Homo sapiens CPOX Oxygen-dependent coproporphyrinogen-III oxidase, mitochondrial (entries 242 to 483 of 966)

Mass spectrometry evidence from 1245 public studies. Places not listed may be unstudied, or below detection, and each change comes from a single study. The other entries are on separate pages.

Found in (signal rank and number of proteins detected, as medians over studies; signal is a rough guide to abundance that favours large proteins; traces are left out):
  OSU-CLL cells [no. 520 of 840 (1 study)]
  mobilized peripheral blood CD34+ cells [no. 1600 of 8300 (1 study)]
  dermal microvascular endothelial cells [no. 1500 of 6700 (2 studies, 1200 to 1700)]
  QBI-293 cells [no. 1500 of 7000 (1 study)]
  BLM cells [no. 1600 of 7700 (1 study)]
  GSC456 glioblastoma stem cells [no. 1500 of 7000 (1 study)]
  Caco-2 cells (Homo sapiens with Severe acute respiratory syndrome coronavirus 2) [no. 1300 of 5100 (4 studies, 910 to 2200)]
  pericytes [no. 1500 of 6500 (1 study)]
  EGI-1 cells [no. 1400 of 5800 (1 study)]
  MM.1S cells [no. 1400 of 5600 (8 studies, middle half 1100 to 1600)]
  UMRC-2 cells [no. 900 of 2400 (1 study)]
  ML-2 cells [no. 1400 of 5800 (1 study)]
  liver [no. 1300 of 4700 (21 studies, middle half 990 to 1500)]
  NALM-6 cells [no. 1700 of 8100 (1 study)]
  SK-N-SH cells [no. 1100 of 3300 (1 study)]
  HPNE cells [no. 1300 of 4900 (1 study)]
  gastric cancer cell lines [no. 1600 of 7500 (1 study)]
  HL-60 cells [no. 1300 of 4600 (6 studies, 890 to 2200)]
  cancer cell lines [no. 1600 of 6900 (2 studies, 1500 to 1600)]
  MRC-5 cells (Homo sapiens with Simian adenovirus Y25 with Severe acute respiratory syndrome coronavirus 2) [no. 1400 of 5900 (1 study)]
  SK-N-SH cells (Homo sapiens with West Nile virus) [no. 1100 of 3200 (1 study)]
  A549-ACE2 cells (Homo sapiens with Severe acute respiratory syndrome coronavirus 2) [no. 1400 of 5700 (3 studies, 1100 to 1700)]
  SiHa cells (Homo sapiens with Human papillomavirus type 16) [no. 1200 of 3900 (1 study)]
  SCC61 cells [no. 1100 of 3300 (1 study)]
  Mono-Mac-6 cells [no. 1400 of 6000 (1 study)]
  HepaRG cells [no. 880 of 2200 (3 studies, 720 to 1200)]
  SW620 cells [no. 1500 of 6500 (5 studies, 940 to 2200)]
  NCI-H838 cells [no. 1100 of 3100 (1 study)]
  intestinal epithelial cell monolayers [no. 1400 of 5500 (1 study)]
  CD34+ bone marrow cells [no. 1200 of 4100 (1 study)]
  HFFF-TERT fibroblasts (Homo sapiens with Vaccinia virus) [no. 1600 of 6900 (2 studies, 1500 to 1700)]
  foreskin fibroblasts [no. 1400 of 5100 (2 studies, 1300 to 1400)]
  OPM-2 cells [no. 1700 of 8100 (1 study)]
  HFFF-TERT fibroblasts [no. 1600 of 6900 (2 studies, 1500 to 1700)]
  A549-ACE2 cells (Homo sapiens with Severe acute respiratory syndrome-related coronavirus) [no. 1400 of 5700 (1 study)]
  RCC4 cells [no. 1500 of 6300 (1 study)]
  IMR-90 cells [no. 1600 of 7500 (1 study)]
  memory T cells [no. 1400 of 5500 (1 study)]
  Kasumi-1 cells [no. 1300 of 4500 (3 studies, 850 to 1900)]
  valve interstitial cells [no. 1700 of 7600 (1 study)]
  OVSAHO cells [no. 1400 of 5000 (1 study)]
  brown adipocytes [no. 1100 of 3100 (1 study)]
  OCI-AML3 cells [no. 1300 of 4300 (3 studies, 1200 to 2300)]
  induced pluripotent stem cells [no. 1600 of 7300 (18 studies, middle half 1400 to 2200)]
  SIG-M5 cells [no. 1500 of 5800 (1 study)]
  A549-ACE2 cells [no. 1500 of 5700 (3 studies, 1100 to 1700)]
  occipital artery [no. 1200 of 4200 (1 study)]
  metastatic pancreatic ductal adenocarcinoma tumor [no. 1600 of 7000 (1 study)]
  A-498 cells [no. 1400 of 5300 (2 studies, 1300 to 1600)]
  MDA-MB-415 cells [no. 1200 of 4000 (1 study)]
  iPSC-derived microglia [no. 1300 of 4800 (4 studies, 640 to 1700)]
  hepatocytes [no. 1200 of 3500 (7 studies, 600 to 1500)]
  HK-2 cells (Homo sapiens with Severe acute respiratory syndrome coronavirus 2) [no. 1300 of 4300 (1 study)]
  Huh7 cells (Homo sapiens with MERS coronavirus) [no. 1600 of 6900 (1 study)]
  LS1034 cells [no. 1700 of 7900 (1 study)]
  PNT1A cells [no. 1400 of 5300 (1 study)]
  SUM159PT cells [no. 1500 of 5600 (5 studies, 1200 to 1700)]
  BT12 cells [no. 950 of 2400 (1 study)]
  PLB-985 cells [no. 1500 of 5900 (1 study)]
  OCI-AML2 cells [no. 1400 of 5200 (2 studies)]
  CHLA-266 cells [no. 1000 of 2700 (1 study)]
  luminal progenitor cells [no. 1500 of 5800 (1 study)]
  MOLT-4 cells [no. 1500 of 5600 (2 studies, 1400 to 1500)]
  glioblastoma stem cells [no. 1100 of 2900 (2 studies, 1000 to 1100)]
  CD4+CCR6+ T cells [no. 1400 of 5000 (1 study)]
  DKFZ-BT66 cells [no. 1500 of 5700 (1 study)]
  SKOV3-IP1 cells [no. 1600 of 6300 (1 study)]
  liver metastasis [no. 1700 of 7000 (1 study)]
  JSQ-3 cells [no. 1100 of 3300 (1 study)]
  ARPE-19 cells [no. 1600 of 6600 (2 studies, 1600 to 1700)]
  embryoid bodies [no. 1700 of 7200 (1 study)]
  coronary artery endothelial cells [no. 1200 of 3900 (4 studies, 1000 to 1300)]
  MIA PaCa-2 cells [no. 1500 of 5600 (10 studies, middle half 1400 to 1700)]
  VL-17A cells [no. 1600 of 6100 (1 study)]
  MOLM-13 cells [no. 1400 of 4800 (4 studies, 1300 to 2100)]
  iPSC-derived cardiomyocytes [no. 1600 of 6000 (7 studies, 1200 to 2400)]
  SK-N-SH cells (Homo sapiens with Japanese encephalitis virus) [no. 1100 of 3200 (1 study)]
  U251 cells [no. 1500 of 5400 (3 studies, 1300 to 1800)]
  iPSC-derived cardiomyocyte differentiation culture [no. 1300 of 4400 (1 study)]
  pericytes (Homo sapiens with Severe acute respiratory syndrome coronavirus 2) [no. 1600 of 6500 (1 study)]
  reticulocytes [no. 690 of 1200 (1 study)]
  UPMD2 cells [no. 1100 of 3200 (1 study)]
  pericytes (Homo sapiens with Human immunodeficiency virus 1 with Severe acute respiratory syndrome coronavirus 2) [no. 1600 of 6500 (1 study)]
  DKFZ-BT40 cells [no. 1500 of 5600 (1 study)]
  BJ-5ta cells [no. 1600 of 6400 (1 study)]
  HT-1080 cells [no. 1400 of 5000 (5 studies, 960 to 2200)]
  LM2 cells [no. 1800 of 7400 (1 study)]
  HUVEC [no. 1600 of 6500 (5 studies, 950 to 2000)]
  bronchial epithelial cells [no. 1400 of 4600 (2 studies, 1100 to 1700)]
  monocyte-derived macrophages [no. 1400 of 5000 (8 studies, middle half 1300 to 1600)]
  CuFi-5 cells [no. 1200 of 3700 (1 study)]
  MUTZ-3 cells [no. 1300 of 4200 (1 study)]
  RPTEC/TERT1 cells [no. 1200 of 3300 (2 studies, 1100 to 1200)]
  HFF-1 cells (Homo sapiens with Human betaherpesvirus 5) [no. 1500 of 5100 (1 study)]
  KG-1a cells [no. 1600 of 6000 (1 study)]
  BE(2)-C cells [no. 1800 of 7400 (1 study)]
  jejunal enterocytes [no. 1600 of 6200 (1 study)]
  Calu-3 cells [no. 1800 of 7400 (2 studies, 1300 to 2300)]
  epidermal keratinocytes [no. 1200 of 3400 (2 studies, 910 to 1500)]
  bone marrow plasma cells [no. 1500 of 4900 (2 studies, 1400 to 1500)]
  epithelial cells [no. 1100 of 2900 (1 study)]
  A549-hACE2 cells [no. 1700 of 6700 (1 study)]
  HFFF-TERT fibroblasts (Homo sapiens with Human betaherpesvirus 5) [no. 1700 of 7000 (2 studies, 1700 to 1800)]
  A549 cells (Homo sapiens with Severe acute respiratory syndrome coronavirus 2) [no. 1300 of 4100 (4 studies, 1000 to 1700)]
  1BR3-hTERT cells [no. 1800 of 7400 (1 study)]
  WPMY-1 cells [no. 1200 of 3100 (1 study)]
  LM3 cells [no. 1500 of 5300 (1 study)]
  synovial fibroblasts [no. 1600 of 6000 (1 study)]
  iPSC-derived macrophages [no. 1400 of 4500 (4 studies, 730 to 2700)]
  adrenal gland [no. 1700 of 6900 (2 studies, 1200 to 2200)]
  PEER cells [no. 1200 of 3400 (1 study)]
  A549-hACE2 cells (Homo sapiens with Severe acute respiratory syndrome coronavirus 2) [no. 1700 of 6700 (1 study)]
  HEL cells [no. 1600 of 5500 (1 study)]
  fibroblasts (Homo sapiens with Murine respirovirus) [no. 1800 of 7300 (1 study)]
  glioblastoma cells [no. 1700 of 6400 (5 studies, 590 to 2600)]
  BeWo b30 cells [no. 1300 of 4000 (1 study)]
  NCI-H660 cells [no. 2100 of 9500 (1 study)]
  lung adenocarcinoma cells [no. 1800 of 7100 (2 studies, 730 to 2900)]
  92-1 cells [no. 1200 of 2900 (1 study)]
  colon organoids [no. 1200 of 3300 (3 studies, 940 to 1800)]
  placental villi (Homo sapiens with Zika virus) [no. 1200 of 3200 (1 study)]
  LN-229 cells [no. 1200 of 2900 (1 study)]
  U1 cells (Homo sapiens with Human immunodeficiency virus 1) [no. 1700 of 6400 (1 study)]
  cholangiocytes [no. 1900 of 7500 (1 study)]
  mesenchymal stem cells [no. 1500 of 4800 (4 studies, 1100 to 1800)]
  colorectal adenoma [no. 1600 of 5200 (2 studies)]
  esophagus [no. 1700 of 5800 (3 studies, 990 to 2300)]
  DAOY cells [no. 1700 of 5900 (2 studies, 1200 to 2100)]
  Ishikawa cells [no. 1600 of 5400 (2 studies, 1300 to 1900)]
  Caco-2 cells [no. 1500 of 4500 (7 studies, 740 to 3400)]
  skeletal muscle myotubes [no. 1300 of 3400 (2 studies, 1100 to 1400)]
  OE19 cells [no. 1300 of 3200 (1 study)]
  HT-29 cells [no. 1900 of 7100 (6 studies, 220 to 2600)]
  astrocytes [no. 1400 of 4000 (3 studies, 1300 to 1500)]
  hepatocyte spheroids [no. 1300 of 3200 (3 studies, 970 to 1400)]
  HMEC-1 cells [no. 1300 of 3300 (1 study)]
  naive pluripotent stem cells [no. 1500 of 4300 (1 study)]
  BT-474 cells [no. 1700 of 5800 (4 studies, 1300 to 3100)]
  endothelial cells [no. 1500 of 4300 (1 study)]
  HFFF-TERT fibroblasts (Homo sapiens with human cytomegalovirus) [no. 1700 of 5800 (1 study)]
  EA.hy926 cells [no. 2000 of 7900 (2 studies, 1400 to 2600)]
  urothelial cells (Homo sapiens with BK polyomavirus) [no. 1900 of 7500 (1 study)]
  MDA-MB-468 cells [no. 1800 of 6200 (4 studies, 1500 to 2300)]
  SCC-25 cells [no. 1300 of 3300 (1 study)]
  dental pulp stem cells [no. 1500 of 4400 (1 study)]
  HFF-1 cells [no. 1600 of 4700 (4 studies, 1200 to 2100)]
  ReN-derived astrocytes [no. 1100 of 2300 (1 study)]
  urothelial cells [no. 2000 of 7500 (1 study)]
  ME-1 cells [no. 1700 of 5800 (1 study)]
  liver microtissues [no. 830 of 1300 (1 study)]
  A549 cells (Homo sapiens with Influenza B virus) [no. 1700 of 5300 (1 study)]
  NCI-H2030 cells [no. 1700 of 5600 (2 studies, 1700 to 1800)]
  OE33 cells [no. 1600 of 4600 (2 studies, 1300 to 1800)]
  placental villi [no. 1300 of 3200 (1 study)]
  HBEC3-KT cells [no. 1600 of 4600 (1 study)]
  LS174T cells [no. 1600 of 4700 (2 studies, 1500 to 1700)]
  dermal lymphatic endothelial cells [no. 1600 of 4600 (1 study)]
  embryonic stem cells [no. 1900 of 7100 (6 studies, 1400 to 3200)]
  umbilical vein endothelial cells [no. 1700 of 5600 (4 studies, 1600 to 1900)]
  skin-derived mast cells [no. 1500 of 4100 (1 study)]
  gingival epithelial cells [no. 780 of 1100 (1 study)]
  dermal fibroblasts [no. 1800 of 5700 (9 studies, middle half 1700 to 2200)]
  Ewing sarcoma cells [no. 2000 of 7300 (1 study)]
  PC-3 and PC-3M cells [no. 1200 of 2600 (1 study)]
  LOUCY cells [no. 1400 of 3600 (1 study)]
  pancreatic cancer cell lines [no. 1400 of 3500 (1 study)]
  hTERT-BJ-5ta fibroblasts [no. 1100 of 2300 (1 study)]
  NCI-H23 cells [no. 1800 of 6100 (2 studies, 1600 to 2100)]
  hepatic stellate cells [no. 1900 of 6400 (1 study)]
  SQ20B cells [no. 1400 of 3200 (1 study)]
  stem cell-derived cardiomyocyte aggregates [no. 1500 of 4000 (1 study)]
  SaOS-2 cells [no. 1800 of 5400 (2 studies, 1200 to 2400)]
  MCF7-TR cells [no. 850 of 1300 (1 study)]
  iPSC-derived podocytes [no. 1400 of 3400 (1 study)]
  pancreatic tumor [no. 2100 of 7600 (3 studies, 1700 to 3200)]
  RERF-LC-KJ cells [no. 1400 of 3300 (1 study)]
  H460 cells [no. 1900 of 6500 (1 study)]
  pancreatic duct-like organoids [no. 1700 of 5200 (2 studies, 1700 to 1800)]
  monocyte-derived mature dendritic cells (Homo sapiens with Human alphaherpesvirus 2) [no. 1500 of 3900 (1 study)]
  low-grade serous ovarian cancer cells [no. 1400 of 3400 (1 study)]
  giant cell tumor of bone cells [no. 2000 of 7000 (1 study)]
  DU145 cells [no. 1900 of 6200 (2 studies, 1700 to 2200)]
  breast [no. 1900 of 5900 (3 studies, 1700 to 2300)]
  trophectoderm-like cells [no. 2300 of 8600 (1 study)]
  PeTa cells [no. 1500 of 3700 (1 study)]
  SNU-387 cells [no. 1900 of 6300 (2 studies, 1800 to 2000)]
  trophectoderm stem cells [no. 1300 of 3000 (1 study)]
  BPH1 cells [no. 980 of 1600 (1 study)]
  rectal cancer [no. 1600 of 4000 (1 study)]
  monocyte-derived mature dendritic cells (Homo sapiens with Human alphaherpesvirus 1) [no. 1500 of 3900 (1 study)]
  keratinocytes [no. 1600 of 4100 (6 studies, 1300 to 1800)]
  Merkel cell carcinoma xenograft tumor (Homo sapiens with Mus musculus) [no. 2600 of 11000 (1 study)]
  Huh1 cells [no. 1900 of 5900 (2 studies, 1600 to 2200)]
  renal proximal tubular epithelial cells [no. 2100 of 7500 (1 study)]
  low-density neutrophils [no. 1400 of 3200 (1 study)]
  Tig120 fibroblasts [no. 1500 of 3500 (1 study)]
  RPE1 cells [no. 1400 of 3000 (5 studies, 730 to 2300)]
  brain microvascular endothelial cells [no. 1700 of 4900 (5 studies, 1400 to 2200)]
  renal proximal tubular epithelial cells (Homo sapiens with BK polyomavirus) [no. 2200 of 7500 (1 study)]
  aortic endothelial cells [no. 1900 of 6100 (2 studies, 1400 to 2500)]
  SH-SY5Y cells [no. 2200 of 7500 (13 studies, middle half 1900 to 3200)]
  internal thoracic artery endothelial cells [no. 1400 of 3000 (1 study)]
  MDA-MB-231-LM2 cells [no. 1900 of 5600 (1 study)]
  blood [no. 1500 of 3400 (1 study)]
  C3A cells [no. 1500 of 3400 (1 study)]
  QH cells [no. 1500 of 3500 (1 study)]
  blood platelets [no. 1600 of 4100 (1 study)]
  hCMEC/D3 cells [no. 1900 of 5500 (2 studies, 1400 to 2300)]
  podocytes [no. 1300 of 2700 (2 studies)]
  Jurkat cells [no. 2000 of 6300 (16 studies, middle half 1500 to 2100)]
  NB4 cells [no. 1800 of 4900 (2 studies, 1400 to 2100)]
  HFF cells infected with parasites (Toxoplasma gondii with Homo sapiens) [no. 1600 of 4000 (1 study)]
  olfactory neuroepithelial cells [no. 1400 of 2900 (1 study)]
  Hs 766T cells [no. 1300 of 2700 (1 study)]
  ECRF24 cells [no. 1500 of 3300 (1 study)]
  EBC-1 cells [no. 1800 of 5000 (2 studies)]
  heart left ventricle [no. 1900 of 5500 (3 studies, 990 to 2000)]
  BT40 cells [no. 1700 of 4600 (1 study)]
  synovial membrane [no. 2100 of 7000 (1 study)]
  T-ALL cells [no. 1800 of 4800 (2 studies, 910 to 2600)]
  Huh-7 Lunet cells [no. 1300 of 2700 (1 study)]
  epidermis of skin equivalent [no. 1500 of 3700 (1 study)]
  lung tumor [no. 1800 of 4700 (5 studies, 1300 to 4000)]
  Calu-3 cells (Homo sapiens with Severe acute respiratory syndrome coronavirus 2) [no. 2200 of 7400 (4 studies, 1500 to 3600)]
  BT-549 cells [no. 2000 of 6100 (2 studies, 1400 to 2600)]
  endometrium [no. 1600 of 4000 (1 study)]
  Hep3B2.1-7 cells [no. 2100 of 6600 (1 study)]
  SCC13 cells [no. 1700 of 4400 (1 study)]
  SK-MEL-147 cells [no. 2300 of 8000 (1 study)]
  KGN cells [no. 1600 of 4100 (3 studies, 1500 to 2600)]
  fibroblasts (Homo sapiens with human cytomegalovirus) [no. 2100 of 6600 (1 study)]
  CCRF-CEM cells [no. 1600 of 3600 (1 study)]
  ACHN cells [no. 1500 of 3400 (1 study)]
  SW1990 cells [no. 2200 of 7000 (1 study)]
  cultured breast cell line [no. 2200 of 6900 (1 study)]
  iPSC-derived cardioids [no. 1800 of 4600 (1 study)]
  patient-derived glioblastoma cells [no. 1700 of 4100 (1 study)]
  Ewing sarcoma xenograft tumors (Homo sapiens with Mus musculus) [no. 2000 of 5600 (1 study)]
  melanoma [no. 2200 of 7300 (3 studies, 410 to 2600)]
  macrophages [no. 1600 of 3600 (2 studies, 1300 to 1800)]
  3D bone model [no. 1500 of 3300 (1 study)]
  AML blasts [no. 2000 of 5800 (2 studies, 1200 to 2800)]